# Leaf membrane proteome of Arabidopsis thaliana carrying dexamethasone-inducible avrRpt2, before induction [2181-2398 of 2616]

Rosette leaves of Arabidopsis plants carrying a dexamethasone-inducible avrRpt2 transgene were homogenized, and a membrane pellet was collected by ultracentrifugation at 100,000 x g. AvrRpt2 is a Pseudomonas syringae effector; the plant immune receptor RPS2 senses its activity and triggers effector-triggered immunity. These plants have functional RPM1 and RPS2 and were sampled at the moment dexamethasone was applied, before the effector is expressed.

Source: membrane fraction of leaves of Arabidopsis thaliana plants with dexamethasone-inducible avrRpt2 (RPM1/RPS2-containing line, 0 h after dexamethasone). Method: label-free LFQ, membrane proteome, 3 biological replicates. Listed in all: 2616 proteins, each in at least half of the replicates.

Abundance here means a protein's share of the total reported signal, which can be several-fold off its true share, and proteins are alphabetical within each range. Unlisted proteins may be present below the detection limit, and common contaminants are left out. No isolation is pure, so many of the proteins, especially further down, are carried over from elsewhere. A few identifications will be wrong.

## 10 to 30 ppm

| Gene or accession | Accession | Protein name | Usual location |
| --- | --- | --- | --- |
| ABCB29 | Q9LZB8 | ABC transporter B family member 29, chloroplastic | plastid and chloroplast |
| ABCC2 | Q42093 | ABC transporter C family member 2 | vacuole |
| ABCI7 | Q9LQK7 | Protein ABCI7, chloroplastic | plastid and chloroplast |
| ACLB-2 | Q9FGX1 | ATP-citrate synthase beta chain protein 2 | cytoplasm and cytosol |
| ACS | B9DGD6 | Acetyl-coenzyme A synthetase, chloroplastic/glyoxysomal | plastid and chloroplast |
| AIM1 | Q9ZPI6 | Peroxisomal fatty acid beta-oxidation multifunctional protein AIM1 | peroxisome |
| AKHSDH2 | O81852 | Bifunctional aspartokinase/homoserine dehydrogenase 2, chloroplastic | plastid and chloroplast |
| ALA3 | Q9XIE6 | Phospholipid-transporting ATPase 3 | Golgi and endoplasmic reticulum |
| ALDH5F1 | Q9SAK4 | Succinate-semialdehyde dehydrogenase, mitochondrial | mitochondrion |
| AMC1 | Q7XJE6 | Metacaspase-1 |  |
| ARP4 | Q84M92 | Actin-related protein 4 | nucleus and cytoplasm |
| At1g03370 | Q9ZVT9 | C2 and GRAM domain-containing protein At1g03370 | membrane |
| At1g04680 | Q940Q1 | Probable pectate lyase 1 |  |
| At1g16700 | Q9FX83 | NADH dehydrogenase [ubiquinone] iron-sulfur protein 8-B, mitochondrial | mitochondrion |
| AT1G18270 | AT1G18270 | ketose-bisphosphate aldolase class-II family protein |  |
| At1g21770 | AT1G21770 | Acyl-CoA N-acyltransferases (NAT) superfamily protein |  |
| At1g24360 | P33207 | 3-oxoacyl-[acyl-carrier-protein] reductase, chloroplastic | plastid and chloroplast |
| At1g36730 | Q9C8F1 | Probable eukaryotic translation initiation factor 5-1 |  |
| At1g48090 | AT1G48090 | calcium-dependent lipid-binding family protein |  |
| AT1G56050.1 | AT1G56050.1 | GTP-binding protein-related |  |
| AT1G66070 | AT1G66070 | Translation initiation factor eIF3 subunit |  |
| At1g66430 | Q9C524 | Probable fructokinase-6, chloroplastic | plastid and chloroplast |
| At1g68070 | AT1G68070 | Zinc finger, C3HC4 type (RING finger) family protein |  |
| At1g68680 | AT1G68680 | unknown protein |  |
| AT1G69510 | AT1G69510 | cAMP-regulated phosphoprotein 19-related protein |  |
| AT1G78150 | AT1G78150 | unknown protein |  |
| At2g05830 | Q9ZUG4 | Methylthioribose-1-phosphate isomerase | cytoplasm and nucleus |
| At2g14610 | P33154 | Pathogenesis-related protein 1 | secreted and extracellular space |
| AT2G15860 | AT2G15860 | unknown protein |  |
| AT2G16460 | AT2G16460 | Protein of unknown function (DUF1640) |  |
| At2g18330 | AT2G18330 | AAA-type ATPase family protein |  |
| At2g20690 | AT2G20690 | lumazine-binding family protein |  |
| AT2G25730 | AT2G25730 | unknown protein |  |
| At2g25970 | AT2G25970 | KH domain-containing protein |  |
| At2g27680 | AT2G27680 | NAD(P)-linked oxidoreductase superfamily protein |  |
| AT2G32090.2 | AT2G32090.2 | Lactoylglutathione lyase / glyoxalase I family protein |  |
| At2g33410 | AT2G33410 | RNA-binding (RRM/RBD/RNP motifs) family protein |  |
| At2g34970 | AT2G34970 | Trimeric LpxA-like enzyme |  |
| At2g39080 | AT2G39080 | NAD(P)-binding Rossmann-fold superfamily protein |  |
| At2g39960 | P58684 | Signal peptidase complex subunit 2 | endoplasmic reticulum |
| At2g45300 | P05466 | 3-phosphoshikimate 1-carboxyvinyltransferase, chloroplastic | plastid and chloroplast |
| AT2G45990 | AT2G45990 | unknown protein |  |
| AT3G01930 | AT3G01930 | Major facilitator superfamily protein |  |
| AT3G02200 | AT3G02200 | Proteasome component (PCI) domain protein |  |
| At3g02420 | AT3G02420 | unknown protein |  |
| At3g03980 | Q9SQR4 | NADPH-dependent aldehyde reductase-like protein, chloroplastic | plastid and chloroplast |
| AT3G05000.1 | AT3G05000.1 | Transport protein particle (TRAPP) component |  |
| At3g06610 | AT3G06610 | DNA-binding enhancer protein-related |  |
| AT3G11560 | AT3G11560 | LETM1-like protein |  |
| AT3G19010 | AT3G19010 | 2-oxoglutarate (2OG) and Fe(II)-dependent oxygenase superfamily protein |  |
| At3g20790 | AT3G20790 | NAD(P)-binding Rossmann-fold superfamily protein |  |
| AT3G24420.1 | AT3G24420.1 | alpha/beta-Hydrolases superfamily protein |  |
| At3g62330 | AT3G62330 | Zinc knuckle (CCHC-type) family protein |  |
| At3g62370 | AT3G62370 | heme binding |  |
| At3g62580 | AT3G62580 | Late embryogenesis abundant protein (LEA) family protein |  |
| At4g11860 | AT4G11860 | Protein of unknown function (DUF544) |  |
| At4g24330 | AT4G24330 | Protein of unknown function (DUF1682) |  |
| At4g25900 | AT4G25900 | Galactose mutarotase-like superfamily protein |  |
| At4g25940 | Q8VYT2 | Putative clathrin assembly protein At4g25940 | membrane and clathrin-coated pit |
| At4g26620 | AT4G26620 | Sucrase/ferredoxin-like family protein |  |
| At4g27740 | Q2V3E2 | Protein yippee-like At4g27740 |  |
| At4g28400 | Q93YW5 | Probable protein phosphatase 2C 58 |  |
| AT4G29520.1 | AT4G29520.1 | LOCATED IN: endoplasmic reticulum, plasma membrane |  |
| At4g29680 | AT4G29680 | Alkaline-phosphatase-like family protein |  |
| AT4G38810.1 | AT4G38810.1 | Calcium-binding EF-hand family protein |  |
| At4g39280 | Q9T034 | Phenylalanine--tRNA ligase alpha subunit, cytoplasmic | cytoplasm and cytosol |
| At5g07340 | Q38798 | Calnexin homolog 2 | endoplasmic reticulum |
| AT5G08050.1 | AT5G08050.1 | Protein of unknown function (DUF1118) |  |
| AT5G08160 | AT5G08160 | serine/threonine protein kinase 3 |  |
| At5g10020 | Q0WR59 | Probable inactive receptor kinase At5g10020 | membrane |
| AT5G11200 | AT5G11200 | DEAD/DEAH box RNA helicase family protein |  |
| At5g13030 | AT5G13030 | unknown protein |  |
| AT5G13420.1 | AT5G13420.1 | Aldolase-type TIM barrel family protein |  |
| At5g15910 | AT5G15910 | NAD(P)-binding Rossmann-fold superfamily protein |  |
| AT5G17530 | AT5G17530 | phosphoglucosamine mutase family protein |  |
| At5g20660 | AT5G20660 | Zn-dependent exopeptidases superfamily protein |  |
| AT5G37360.1 | AT5G37360.1 | unknown protein |  |
| AT5G41970.1 | AT5G41970.1 | Metal-dependent protein hydrolase |  |
| AT5G42090.1 | AT5G42090.1 | Lung seven transmembrane receptor family protein |  |
| At5g42100 | Q9FHX5 | Glucan endo-1,3-beta-glucosidase 10 | cell membrane and cell junction |
| At5g44320 | AT5G44320 | Eukaryotic translation initiation factor 3 subunit 7 (eIF-3) |  |
| At5g47540/At4g17270 | Q9FGK3 | Putative MO25-like protein At5g47540 |  |
| At5g55860 | Q9LVQ4 | WEB family protein At5g55860 |  |
| At5g64500 | Q9FLG8 | Probable sphingolipid transporter spinster homolog 2 | late endosome membrane and lysosome |
| At5g65250 | AT5G65250 | unknown protein |  |
| At5g66090 | AT5G66090 | unknown protein |  |
| AT5G66200.1 | AT5G66200.1 | armadillo repeat only 2 |  |
| ATO | Q9FG01 | Splicing factor SF3a60 homolog | nucleus |
| AVPL1/AVPL2 | Q56ZN6 | Pyrophosphate-energized membrane proton pump 2 | Golgi |
| BCHC2 | F4IG73 | BEACH domain-containing protein C2 |  |
| BSK2 | Q9LS26 | Serine/threonine-protein kinase BSK2 | cell membrane |
| BSL3/BSL2 | Q9SHS7 | Serine/threonine-protein phosphatase BSL3 | nucleus |
| CALS3 | Q9LXT9 | Callose synthase 3 | cell membrane |
| CCD4 | O49675 | Probable carotenoid cleavage dioxygenase 4, chloroplastic | plastid and chloroplast |
| CCR1 | Q9S9N9 | Cinnamoyl-CoA reductase 1 |  |
| CGS1 | P55217 | Cystathionine gamma-synthase 1, chloroplastic | plastid and chloroplast |
| CITRX | Q9M7X9 | Thioredoxin-like protein CITRX, chloroplastic | plastid and chloroplast |
| CLPT1 | Q93WL3 | ATP-dependent Clp protease ATP-binding subunit CLPT1, chloroplastic | plastid and chloroplast |
| CPK8/CPK7/CPK10 | Q42438 | Calcium-dependent protein kinase 8 | cell membrane |
| CRCK2 | Q8VZJ9 | Calmodulin-binding receptor-like cytoplasmic kinase 2 | cytoplasm |
| CRK6 | Q9C5S9 | Cysteine-rich receptor-like protein kinase 6 | membrane |
| CRY1 | Q43125 | Cryptochrome-1 | cytoplasm and nucleus |
| CSI1 | F4IIM1 | Protein CELLULOSE SYNTHASE INTERACTIVE 1 | cell membrane and Golgi |
| CSY2 | Q9LXS6 | Citrate synthase 2, peroxisomal | peroxisome |
| CYP71B23 | Q9LTM0 | Cytochrome P450 71B23 | membrane |
| CYP83A1 | P48421 | Cytochrome P450 83A1 | endoplasmic reticulum |
| CYP89A9 | Q9SRQ1 | Cytochrome P450 89A9 | endoplasmic reticulum |
| CYT1/At3g55590 | O22287 | Mannose-1-phosphate guanylyltransferase 1 | cytoplasm and nucleus |
| DAPF | Q9LFG2 | Diaminopimelate epimerase, chloroplastic | plastid and chloroplast |
| DGK7 | F4JQ95 | Diacylglycerol kinase 7 |  |
| DHQS | Q8VYV7 | 3-dehydroquinate synthase, chloroplastic | plastid and chloroplast |
| DJ1E | Q9ZV19 | DJ-1 protein homolog E |  |
| DOT2 | Q9LFE0 | SART-1 family protein DOT2 | nucleus |
| EDD1 | Q8L785 | Glycine--tRNA ligase, chloroplastic/mitochondrial 2 | plastid and chloroplast |
| EMB3004 | Q9SQT8 | Bifunctional 3-dehydroquinate dehydratase/shikimate dehydrogenase, chloroplastic | plastid and chloroplast |
| ENODL13 | Q8LC95 | Early nodulin-like protein 13 | cell membrane |
| FACT | Q9FFQ7 | Fatty alcohol:caffeoyl-CoA acyltransferase |  |
| FKBP12 | Q8LGG0 | Peptidyl-prolyl cis-trans isomerase FKBP12 | cytoplasm |
| GAUT7 | Q9ZVI7 | Probable galacturonosyltransferase 7 | Golgi |
| GER3 | P94072 | Germin-like protein subfamily 3 member 3 | secreted and extracellular space |
| GET3B | A1L4Y1 | ATPase GET3B | plastid and chloroplast |
| GFL/CLO | F4JWP9 | 109 kDa U5 small nuclear ribonucleoprotein component GFL | nucleus |
| GLPK | Q9M8L4 | Glycerol kinase | cytoplasm and cytosol |
| GLUTRBP | Q9LU39 | Glutamyl-tRNA reductase-binding protein, chloroplastic | plastid and chloroplast |
| GPAT8 | Q5XF03 | Probable glycerol-3-phosphate acyltransferase 8 | membrane |
| GRXC1 | Q8L8T2 | Glutaredoxin-C1 | cytoplasm |
| HDT3 | Q9LZR5 | Histone deacetylase HDT3 | nucleus and nucleolus |
| HEMA1 | P42804 | Glutamyl-tRNA reductase 1, chloroplastic | plastid and chloroplast |
| HIPP26 | Q9SZN7 | Heavy metal-associated isoprenylated plant protein 26 | nucleus and cell membrane |
| HOP1 | Q9LNB6 | Hsp70-Hsp90 organizing protein 1 | cytoplasm and nucleus |
| HP30-1 | Q9SCK3 | Chloroplastic import inner membrane translocase subunit HP30-1 | plastid and chloroplast |
| HP30-2 | Q9FLT9 | Chloroplastic import inner membrane translocase subunit HP30-2 | mitochondrion and plastid |
| HSP70-16 | Q9SAB1 | Heat shock 70 kDa protein 16 |  |
| IMP1B | Q84VZ6 | Mitochondrial ATP-independent inner membrane protease subunit 2 | mitochondrion |
| IMPA4 | O80480 | Importin subunit alpha-4 | nucleus |
| IPP1 | Q38929 | Isopentenyl-diphosphate Delta-isomerase I, chloroplastic | plastid and chloroplast |
| ISS1 | Q9C969 | Aromatic aminotransferase ISS1 | cytoplasm |
| JMJ30 | Q8RWR1 | Lysine-specific demethylase JMJ30 | nucleus and cytoplasm |
| KAS2 | Q9C9P4 | 3-oxoacyl-[acyl-carrier-protein] synthase II, chloroplastic | plastid and chloroplast |
| KDSA1 | Q9AV97 | 2-dehydro-3-deoxyphosphooctonate aldolase 1 | cytoplasm |
| LARP1A | Q940X9 | La-related protein 1A | cytoplasm and p-body |
| LPAT1 | Q8GXU8 | 1-acyl-sn-glycerol-3-phosphate acyltransferase LPAT1, chloroplastic | plastid and chloroplast |
| LPP3 | Q8LFD1 | Putative lipid phosphate phosphatase 3, chloroplastic | plastid and chloroplast |
| LRK10L-2.6 | D7SFH9 | Protein SUPPRESSOR OF NPR1-1 CONSTITUTIVE 4 | cell membrane |
| LRX4/LRX3 | Q9LHF1 | Leucine-rich repeat extensin-like protein 4 | secreted and cell wall |
| MENB | Q8GYN9 | 1,4-dihydroxy-2-naphthoyl-CoA synthase, peroxisomal | peroxisome |
| MGD1 | O81770 | Monogalactosyldiacylglycerol synthase 1, chloroplastic | plastid and chloroplast |
| MO2 | O81816 | Monooxygenase 2 |  |
| MSRA3/MSRA1 | Q9LY14 | Peptide methionine sulfoxide reductase A3 | cytoplasm and cytosol |
| MT-CYB | P42792 | Cytochrome b | mitochondrion |
| MTX1 | O64471 | Mitochondrial outer membrane import complex protein METAXIN | mitochondrion |
| NAD-ME1 | Q9SIU0 | NAD-dependent malic enzyme 1, mitochondrial | mitochondrion |
| NAD-ME2 | Q8L7K9 | NAD-dependent malic enzyme 2, mitochondrial | mitochondrion |
| NDB2 | Q94BV7 | External alternative NAD(P)H-ubiquinone oxidoreductase B2, mitochondrial | mitochondrion and peroxisome |
| NOL | Q8LEU3 | Chlorophyll(ide) b reductase NOL, chloroplastic | plastid and chloroplast |
| NSP4 | O04316 | Thiohydroximate-O-sulfate sulfur/sulfate-lyase (nitrile-forming) NSP4 |  |
| OPR1/OPR2 | Q8LAH7 | 12-oxophytodienoate reductase 1 | cytoplasm |
| OS9 | Q8GWH3 | Protein OS-9 homolog | endoplasmic reticulum |
| OVA6 | Q9FYR6 | Proline--tRNA ligase, chloroplastic/mitochondrial | plastid and chloroplast |
| PAP12 | Q8LAP6 | Probable plastid-lipid-associated protein 12, chloroplastic | plastid and chloroplast |
| PDIL1-6 | Q66GQ3 | Protein disulfide isomerase-like 1-6 | endoplasmic reticulum |
| PGL3 | Q84WW2 | 6-phosphogluconolactonase 3, chloroplastic | plastid and chloroplast |
| PIN7 | Q940Y5 | Auxin efflux carrier component 7 | cell membrane |
| PNSL3 | Q9SGH4 | Photosynthetic NDH subunit of lumenal location 3, chloroplastic | plastid and chloroplast |
| POT4 | Q9LD18 | Potassium transporter 4 | cell membrane |
| PP2AB1 | Q38821 | Serine/threonine protein phosphatase 2A 55 kDa regulatory subunit B alpha isoform |  |
| PPA1 | Q93V56 | Soluble inorganic pyrophosphatase 1 | cytoplasm |
| PRP8A/PRP8B | Q9SSD2 | Pre-mRNA-processing-splicing factor 8A | nucleus |
| PUX4 | Q8RWU7 | Plant UBX domain-containing protein 4 |  |
| PUX5 | Q7Y175 | Plant UBX domain-containing protein 5 |  |
| QUA2 | Q9C9Q8 | Probable pectin methyltransferase QUA2 | Golgi |
| RABA2D | Q9FIF9 | Ras-related protein RABA2d | endosome membrane and Golgi |
| RABD1 | Q9ZRE2 | Ras-related protein RABD1 | Golgi |
| RACK1C | Q9LV28 | Small ribosomal subunit protein RACK1x |  |
| RAF24/RAF20 | O64768 | RAF-like serine/threonine-protein kinase 24 | cytoplasm |
| RBG2 | Q9SVM8 | Glycine-rich RNA-binding protein 2, mitochondrial | mitochondrion and secreted |
| REC3 | F4HZK4 | Protein REDUCED CHLOROPLAST COVERAGE 3 | nucleus and cytoplasm |
| RLM3 | Q9FT77 | Disease resistance protein RLM3 |  |
| RPL18A1/RPL18AD | Q8L9S1 | Large ribosomal subunit protein eL20z |  |
| RPL36A | O80929 | Large ribosomal subunit protein eL36z |  |
| RPT4A | Q9SEI3 | 26S proteasome regulatory subunit 10B homolog A | cytoplasm and nucleus |
| SAD2 | F4IRR2 | Importin beta-like SAD2 | cytoplasm and nucleus |
| SBE2.1 | O23647 | 1,4-alpha-glucan-branching enzyme 2-1, chloroplastic/amyloplastic | plastid and chloroplast |
| SEC24A | Q9SFU0 | Protein transport protein SEC24 A | cytoplasmic vesicle and copii-coated vesicle membrane |
| SOQ1 | Q8VZ10 | Protein SUPPRESSOR OF QUENCHING 1, chloroplastic | plastid and chloroplast |
| SP1L3 | Q9S7P8 | Protein SPIRAL1-like 3 |  |
| SRF7 | Q9LUL4 | Protein STRUBBELIG-RECEPTOR FAMILY 7 | membrane |
| SRK2B/SRK2A | Q9C958 | Serine/threonine-protein kinase SRK2B |  |
| SSL3 | Q8VWF6 | Protein STRICTOSIDINE SYNTHASE-LIKE 3 | vacuole |
| STP14 | Q8GW61 | Sugar transport protein 14 | membrane |
| SUC2 | Q39231 | Sucrose transport protein SUC2 | cell membrane |
| TMK4 | Q9LK43 | Receptor-like kinase TMK4 | membrane |
| TON1A | Q9FQ25 | Protein TONNEAU 1a | cytoplasm and cytoskeleton |
| UGD3 | Q9LF33 | UDP-glucose 6-dehydrogenase 3 |  |
| UGE1 | Q42605 | Bifunctional UDP-glucose 4-epimerase and UDP-xylose 4-epimerase 1 | cytoplasm |
| USP | Q9C5I1 | UDP-sugar pyrophosphorylase |  |
| VIP1 | F4J8C6 | Inositol hexakisphosphate and diphosphoinositol-pentakisphosphate kinase VIP1 | cytoplasm and cytosol |
| WCRKC1 | Q9FG36 | Thioredoxin-like 3-1, chloroplastic | plastid and chloroplast |
| WDL5 | Q94C48 | Protein WVD2-like 5 | cytoplasm and cytoskeleton |
| WIN2/At5g24940 | Q8RXV3 | Probable protein phosphatase 2C 59 |  |
| XI-2/XI-B/XI-A | Q9LKB9 | Myosin-6 | cytoplasm |
| XTH32 | Q9SJL9 | Probable xyloglucan endotransglucosylase/hydrolase protein 32 | secreted and cell wall |
| XTH7 | Q8LER3 | Probable xyloglucan endotransglucosylase/hydrolase protein 7 | secreted and cell wall |
| XYL1 | Q9S7Y7 | Alpha-xylosidase 1 | secreted and cell wall |

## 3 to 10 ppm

| Symbol | Accession | Description | Usual location |
| --- | --- | --- | --- |
| 4CL1 | Q42524 | 4-coumarate--CoA ligase 1 |  |
| ABCF3 | Q8H0V6 | ABC transporter F family member 3 |  |
| ALB3 | Q8LBP4 | Inner membrane protein ALBINO3, chloroplastic | plastid and chloroplast |
| ARA1 | O23461 | L-arabinokinase | membrane |
| At1g60420 | O80763 | Probable nucleoredoxin 1 |  |
| AT4G39680 | AT4G39680 | SAP domain-containing protein |  |
| ATJ15 | Q9ZSY2 | Chaperone protein dnaJ 15 | cytoplasm and cytoskeleton |
| CUL1 | Q94AH6 | Cullin-1 | nucleus and cytoplasm |
| EMB86 | Q9FFC7 | Alanine--tRNA ligase, chloroplastic/mitochondrial | plastid and chloroplast |
| FDC1 | O23344 | Ferredoxin C 1, chloroplastic | plastid and chloroplast |
| LACS3 | Q9C7W4 | Long chain acyl-CoA synthetase 3 |  |
| PTAC10 | F4JF21 | Protein PLASTID TRANSCRIPTIONALLY ACTIVE 10 | plastid and chloroplast |
| RPS26A | P49206 | Small ribosomal subunit protein eS26y |  |
| SRF6 | Q9C8M9 | Protein STRUBBELIG-RECEPTOR FAMILY 6 | membrane |